Zea mays Glutathione S-transferase GSTU6 (LOC542631) [B6TL20]

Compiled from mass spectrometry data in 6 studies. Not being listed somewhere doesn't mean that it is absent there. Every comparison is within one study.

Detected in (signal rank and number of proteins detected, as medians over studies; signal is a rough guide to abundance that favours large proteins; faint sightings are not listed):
• leaf: no. 60 of 1500 (1 study)
• root: no. 640 of 2200 (3 studies, 320 to 940)
• root (Zea mays with Herbaspirillum seropedicae): no. 490 of 1000 (1 study)

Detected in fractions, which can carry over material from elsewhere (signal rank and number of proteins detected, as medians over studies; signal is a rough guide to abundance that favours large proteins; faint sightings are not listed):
• root apoplast, apoplastic fluid: no. 330 of 1200 (1 study)

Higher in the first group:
• drought (10 days) vs well-watered, in inbred B73 — RuBisCO-depleted leaf extracts of maize inbred B73 — 3.3× (n=3)

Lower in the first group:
• PEG osmotic stress vs control in sensitive line — leaves of popcorn maize seedlings of the osmotic-sensitive inbred line 1877-3 — 1.5× (n=3)
• live vs autoclaved Andropogon inoculum, both under ambient moisture — roots of greenhouse-grown maize plants inoculated with Andropogon virginicus soil rhizobiota — 1.8× (n=3)